CYBA – Cytochrome b-245 alpha chain, Chlorocebus sabaeus [A0A0D9S296]

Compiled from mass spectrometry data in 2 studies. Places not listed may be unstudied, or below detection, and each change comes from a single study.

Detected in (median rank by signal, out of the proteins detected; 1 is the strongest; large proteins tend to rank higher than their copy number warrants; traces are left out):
- Vero E6 cells	#3100 of 6100 (1 study)
- COS-7 cells	#3700 of 7900 (1 study)

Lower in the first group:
- Vero E6 African green monkey kidney cells; SARS-CoV-2 infection (24 h) vs mock: 2.2x (n=3)